**Zinc finger protein 64 (Zfp64), Mus musculus**

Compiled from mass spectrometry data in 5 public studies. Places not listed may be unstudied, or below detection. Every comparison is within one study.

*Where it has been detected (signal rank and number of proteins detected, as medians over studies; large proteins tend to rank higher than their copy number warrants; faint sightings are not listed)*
- hepatoma cells — #5300 of 8600 (1 study)

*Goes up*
- mouse embryonic fibroblasts and early iPSC colonies during reprogramming with Yamanaka factors; CYLD-deficient vs wild-type, day 4 of reprogramming: 2.1× (n=3)

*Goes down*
- splenic follicular B cells from mice, sorted and activated in culture with anti-IgM and IL-4 for 24 h; Myc knockout vs control: 2.1× (n=3)
- mouse embryonic stem cells (E14TG2a) differentiated towards epiblast-like cells; 48 h of epiblast-like cell induction vs untreated: 2.6× (n=4)
- mouse embryonic stem cells (E14TG2a) differentiated towards epiblast-like cells; 72 h of epiblast-like cell induction vs untreated: 1.8× (n=4)

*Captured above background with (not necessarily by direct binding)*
- nuclear extracts of mouse embryonic stem cells incubated with beads; Klf2 pull-down vs control pull-down: 4.2× (n=2, technical repeats)